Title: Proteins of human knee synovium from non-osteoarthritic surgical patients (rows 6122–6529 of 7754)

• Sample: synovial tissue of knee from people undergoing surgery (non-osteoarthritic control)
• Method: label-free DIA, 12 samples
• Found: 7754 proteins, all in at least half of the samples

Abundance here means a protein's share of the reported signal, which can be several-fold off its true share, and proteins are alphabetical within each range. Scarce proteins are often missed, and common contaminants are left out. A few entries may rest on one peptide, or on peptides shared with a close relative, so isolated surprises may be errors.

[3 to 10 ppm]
• AAAS [Q9NRG9]
• AAK1 [Q2M2I8]
• ABCA2 [Q9BZC7]
• ABCD2 [Q9UBJ2]
• ABHD13 [Q7L211]
• ADGRL2 [O95490]
• AFAP1L2 [Q8N4X5]
• AFG2B [Q9BVQ7]
• AHCTF1 [Q8WYP5]
• AKAP1 [Q92667]
• AKAP8L [Q9ULX6]
• AKT3 [Q9Y243]
• AKTIP [Q9H8T0]
• ALG14 [Q96F25]
• ANAPC1 [Q9H1A4]
• ANK3 [Q12955]
• ANKRD27 [Q96NW4]
• AP4B1 [Q9Y6B7]
• APH1B [Q8WW43]
• AQR [O60306]
• ARHGAP30 [Q7Z6I6]
• ARHGAP35 [Q9NRY4]
• ARHGAP6 [O43182]
• ARL5A [Q9Y689]
• ARNT [P27540]
• ARVCF [O00192]
• ATE1 [O95260]
• ATP5PF [P18859]
• ATP6V0A2 [Q9Y487]
• ATP8B2 [P98198]
• ATP9B [O43861]
• ATPAF2 [Q8N5M1]
• AZI2 [Q9H6S1]
• B3GNT7 [Q8NFL0]
• BACC1 [Q8IXM2]
• BAD [Q92934]
• BBS1 [Q8NFJ9]
• BBS4 [Q96RK4]
• BBS9 [Q3SYG4]
• BCL2L2 [Q92843]
• BLTP3A [Q6BDS2]
• BMP2K [Q9NSY1]
• BMS1 [Q14692]
• BRAT1 [Q6PJG6]
• BSDC1 [Q9NW68]
• BTAF1 [O14981]
• BTC [P35070]
• BTN3A2 [P78410]
• C2orf76 [Q3KRA6]
• CAND2 [O75155]
• CASP10 [Q92851]
• CASP9 [P55211]
• CC2D1B [Q5T0F9]
• CCDC43 [Q96MW1]
• CCDC86 [Q9H6F5]
• CCDC92 [Q53HC0]
• CCNYL1 [Q8N7R7]
• CD33 [P20138]
• CD70 [P32970]
• CDK7 [P50613]
• CDKAL1 [Q5VV42]
• CEP250 [Q9BV73]
• CEP41 [Q9BYV8]
• CETN3 [O15182]
• CFP [P27918]
• CHD1L [Q86WJ1]
• CHD3 [Q12873]
• CHLSN [Q9BRJ6]
• CHST12 [Q9NRB3]
• CLCN3 [P51790]
• CMIP [Q8IY22]
• CNST [Q6PJW8]
• COBLL1 [Q53SF7]
• COL8A2 [P25067]
• CPS1 [P31327]
• CREB5 [Q02930]
• CREBBP [Q92793]
• CRMP1 [Q14194]
• CSF1 [P09603]
• CUL7 [Q14999]
• CWC15 [Q9P013]
• CWF19L1 [Q69YN2]
• CYB561 [P49447]
• DAGLA [Q9Y4D2]
• DCHS1 [Q96JQ0]
• DCP1A [Q9NPI6]
• DCTPP1 [Q9H773]
• DDX51 [Q8N8A6]
• DDX55 [Q8NHQ9]
• DDX60L [Q5H9U9]
• DHRS9 [Q9BPW9]
• DHTKD1 [Q96HY7]
• DIPK2A [Q8NDZ4]
• DMXL2 [Q8TDJ6]
• DNAAF10 [Q96MX6]
• DNAJC21 [Q5F1R6]
• DNMBP [Q6XZF7]
• DNTTIP2 [Q5QJE6]
• DTD2 [Q96FN9]
• DUS3L [Q96G46]
• DUSP12 [Q9UNI6]
• DVL2 [O14641]
• EDC3 [Q96F86]
• EFCAB14 [O75071]
• EPHA2 [P29317]
• ERCC3 [P19447]
• ERCC5 [P28715]
• EXOSC5 [Q9NQT4]
• F7 [P08709]
• FAIM [Q9NVQ4]
• FAM107B [Q9H098]
• FAM20C [Q8IXL6]
• FASTKD2 [Q9NYY8]
• FBXO17 [Q96EF6]
• FCGBP [Q9Y6R7]
• FGD2 [Q7Z6J4]
• FGGY [Q96C11]
• FLI1 [Q01543]
• FOXRED1 [Q96CU9]
• FRYL [O94915]
• GALNS [P34059]
• GALNT15 [Q8N3T1]
• GALNT18 [Q6P9A2]
• GAMT [Q14353]
• GASK1B [Q6UWH4]
• GATAD1 [Q8WUU5]
• GATB [O75879]
• GCC1 [Q96CN9]
• GDPD3 [Q7L5L3]
• GFOD2 [Q3B7J2]
• GGA1 [Q9UJY5]
• GGA3 [Q9NZ52]
• GID8 [Q9NWU2]
• GLE1 [Q53GS7]
• GLIPR1 [P48060]
• GNA14 [O95837]
• GNE [Q9Y223]
• GNPAT [O15228]
• GPAT4 [Q86UL3]
• GPSM3 [Q9Y4H4]
• GPT [P24298]
• GRAP [Q13588]
• GTF2E2 [P29084]
• GTF2F1 [P35269]
• GXYLT2 [A0PJZ3]
• HABP4 [Q5JVS0]
• HACE1 [Q8IYU2]
• HAX1 [O00165]
• HDHD3 [Q9BSH5]
• HECTD4 [Q9Y4D8]
• HERPUD1 [Q15011]
• HLTF [Q14527]
• HMGN5 [P82970]
• HSD17B7 [P56937]
• ICAM3 [P32942]
• IDS [P22304]
• IFIH1 [Q9BYX4]
• IFT88 [Q13099]
• IGF1R [P08069]
• IGF2BP2 [Q9Y6M1]
• IGKV6-21 [A0A0C4DH24]
• IGSF10 [Q6WRI0]
• IMP4 [Q96G21]
• INSR [P06213]
• INTS8 [Q75QN2]
• IPO11 [Q9UI26]
• IPO8 [O15397]
• IRAK1 [P51617]
• IRF2BP2 [Q7Z5L9]
• IRF2BPL [Q9H1B7]
• IRGQ [Q8WZA9]
• ITGA2B [P08514]
• ITPK1 [Q13572]
• ITPKB [P27987]
• ITPRIP [Q8IWB1]
• JUN [P05412]
• KANK4 [Q5T7N3]
• KCT2 [Q8NC54]
• KCTD7 [Q96MP8]
• KIFAP3 [Q92845]
• KIT [P10721]
• KLC2 [Q9H0B6]
• KLF13 [Q9Y2Y9]
• KLHL36 [Q8N4N3]
• KRT8 [P05787]
• KSR1 [Q8IVT5]
• L2HGDH [Q9H9P8]
• LACC1 [Q8IV20]
• LATS1 [O95835]
• LDAF1 [Q96B96]
• LDAH [Q9H6V9]
• LDB1 [Q86U70]
• LILRB1 [Q8NHL6]
• LIPT1 [Q9Y234]
• LIX1L [Q8IVB5]
• LOXL4 [Q96JB6]
• LRCH4 [O75427]
• LRRC32 [Q14392]
• LRRK2 [Q5S007]
• LSM14A [Q8ND56]
• LST1 [O00453]
• LY96 [Q9Y6Y9]
• MAP3K11 [Q16584]
• MAP3K7 [O43318]
• MAP7D1 [Q3KQU3]
• MAPKAP1 [Q9BPZ7]
• MARCKSL1 [P49006]
• MASP2 [O00187]
• MAST3 [O60307]
• MB21D2 [Q8IYB1]
• MCC [P23508]
• MED16 [Q9Y2X0]
• METTL13 [Q8N6R0]
• METTL5 [Q9NRN9]
• MGAT5 [Q09328]
• MICU2 [Q8IYU8]
• MIDEAS [Q6PJG2]
• MINDY1 [Q8N5J2]
• MMRN1 [Q13201]
• MNAT1 [P51948]
• MNT [Q99583]
• MOV10 [Q9HCE1]
• MPHOSPH8 [Q99549]
• MPP7 [Q5T2T1]
• MRFAP1 [Q9Y605]
• MRPL54 [Q6P161]
• MRPS14 [O60783]
• MTMR14 [Q8NCE2]
• MTMR3 [Q13615]
• MTUS1 [Q9ULD2]
• MTUS2 [Q5JR59]
• MTX3 [Q5HYI7]
• MYO9A [B2RTY4]
• NAALADL2 [Q58DX5]
• NAB2 [Q15742]
• NANP [Q8TBE9]
• NCOA7 [Q8NI08]
• NDUFAF1 [Q9Y375]
• NEFM [P07197]
• NEK1 [Q96PY6]
• NFAT5 [O94916]
• NFATC1 [O95644]
• NGEF [Q8N5V2]
• NHLRC3 [Q5JS37]
• NHSL2 [Q5HYW2]
• NIPBL [Q6KC79]
• NKTR [P30414]
• NOB1 [Q9ULX3]
• NOP2 [P46087]
• NOS3 [P29474]
• NOVA1 [P51513]
• NPR1 [P16066]
• NPR3 [P17342]
• NRBF2 [Q96F24]
• NSA2 [O95478]
• NT5DC2 [Q9H857]
• NTHL1 [P78549]
• NTM [Q9P121]
• NUP188 [Q5SRE5]
• NXN [Q6DKJ4]
• OLFML2B [Q68BL8]
• PACS2 [Q86VP3]
• PAK4 [O96013]
• PARG [Q86W56]
• PARS2 [Q7L3T8]
• PBRM1 [Q86U86]
• PCM1 [Q15154]
• PCMTD1 [Q96MG8]
• PDCL3 [Q9H2J4]
• PDE4DIP [Q5VU43]
• PGS1 [Q32NB8]
• PHAX [Q9H814]
• PHRF1 [Q9P1Y6]
• PI4KB [Q9UBF8]
• PIK3CG [P48736]
• PKLR [P30613]
• PLCB1 [Q9NQ66]
• PLCD3 [Q8N3E9]
• PLEKHF2 [Q9H8W4]
• PLXNB1 [O43157]
• PMS2 [P54278]
• POGLUT2 [Q6UW63]
• POLD1 [P28340]
• POLG [P54098]
• PPIL3 [Q9H2H8]
• PPP2R1B [P30154]
• PPTC7 [Q8NI37]
• PRKD3 [O94806]
• PRR14 [Q9BWN1]
• PSME4 [Q14997]
• PTAFR [P25105]
• PTDSS2 [Q9BVG9]
• PTPN2 [P17706]
• PTPRB [P23467]
• RAB28 [P51157]
• RABGAP1L [Q5R372]
• RANBP10 [Q6VN20]
• RAPGEF6 [Q8TEU7]
• RASAL3 [Q86YV0]
• RASSF8 [Q8NHQ8]
• RAVER1 [Q8IY67]
• RB1 [P06400]
• RBFOX2 [O43251]
• RBM5 [P52756]
• RCBTB2 [O95199]
• RCL1 [Q9Y2P8]
• RGS3 [P49796]
• RILPL2 [Q969X0]
• RIN2 [Q8WYP3]
• RIOX2 [Q8IUF8]
• RIPK3 [Q9Y572]
• RNF135 [Q8IUD6]
• RNF149 [Q8NC42]
• RNGTT [O60942]
• RPAP1 [Q9BWH6]
• RPAP3 [Q9H6T3]
• RPF1 [Q9H9Y2]
• RPP38 [P78345]
• RPRD2 [Q5VT52]
• RRP8 [O43159]
• RTF2 [Q9BY42]
• RWDD4 [Q6NW29]
• RXRA [P19793]
• S1PR2 [O95136]
• SAMD4B [Q5PRF9]
• SAP30 [O75446]
• SCARF2 [Q96GP6]
• SEMA4B [Q9NPR2]
• SESN3 [P58005]
• SETMAR [Q53H47]
• SIPA1L2 [Q9P2F8]
• SLC11A2 [P49281]
• SLC12A2 [P55011]
• SLC12A6 [Q9UHW9]
• SLC15A4 [Q8N697]
• SLC2A13 [Q96QE2]
• SLC30A1 [Q9Y6M5]
• SLC35A3 [Q9Y2D2]
• SLC36A1 [Q7Z2H8]
• SLC40A1 [Q9NP59]
• SMAD5 [Q99717]
• SMARCA4 [P51532]
• SMPD1 [P17405]
• SNAP29 [O95721]
• SNX11 [Q9Y5W9]
• SNX14 [Q9Y5W7]
• SPAG7 [O75391]
• SPN [P16150]
• SRBD1 [Q8N5C6]
• STARD7 [Q9NQZ5]
• STIM2 [Q9P246]
• STRBP [Q96SI9]
• STX3 [Q13277]
• SUGP2 [Q8IX01]
• TARBP1 [Q13395]
• TBL3 [Q12788]
• TCAF2 [A6NFQ2]
• TCF20 [Q9UGU0]
• TEP1 [Q99973]
• TEX2 [Q8IWB9]
• TFCP2 [Q12800]
• TFEB [P19484]
• TGFBR2 [P37173]
• TIMM23 [O14925]
• TLR5 [O60602]
• TM2D3 [Q9BRN9]
• TMEM128 [Q5BJH2]
• TMEM147 [Q9BVK8]
• TMEM175 [Q9BSA9]
• TMEM176B [Q3YBM2]
• TMEM223 [A0PJW6]
• TMEM243 [Q9BU79]
• TOM1L1 [O75674]
• TOMM22 [Q9NS69]
• TRAF3IP1 [Q8TDR0]
• TRAF3IP3 [Q9Y228]
• TRIP11 [Q15643]
• TRMT1L [Q7Z2T5]
• TRMT5 [Q32P41]
• TRPV2 [Q9Y5S1]
• TRUB1 [Q8WWH5]
• TSC22D2 [O75157]
• TTC13 [Q8NBP0]
• TTC17 [Q96AE7]
• TTC27 [Q6P3X3]
• TTC28 [Q96AY4]
• TTC9C [Q8N5M4]
• TTL [Q8NG68]
• UBE2Q2 [Q8WVN8]
• UCKL1 [Q9NWZ5]
• UNC13D [Q70J99]
• UQCC2 [Q9BRT2]
• URM1 [Q9BTM9]
• USP11 [P51784]
• USP4 [Q13107]
• UTP15 [Q8TED0]
• UTP20 [O75691]
• UTP6 [Q9NYH9]
• VARS2 [Q5ST30]
• VIRMA [Q69YN4]
• VPS13D [Q5THJ4]
• VWA8 [A3KMH1]
• WDR48 [Q8TAF3]
• WNT11 [O96014]
• YLPM1 [P49750]
• ZAP70 [P43403]
• ZNF521 [Q96K83]
• ZNG1B/ZNG1A [Q8IUF1]